PF3D7_1347900, Uncharacterized protein in Plasmodium falciparum

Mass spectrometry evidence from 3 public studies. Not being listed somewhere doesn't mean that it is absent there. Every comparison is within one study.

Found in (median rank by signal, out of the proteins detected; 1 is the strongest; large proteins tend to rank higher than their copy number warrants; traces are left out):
gametocytes  no. 1200 of 4300 (1 study)
cultured cells  no. 2400 of 3800 (2 studies)
asexual blood stage (Plasmodium falciparum with Homo sapiens)  no. 3900 of 5900 (1 study)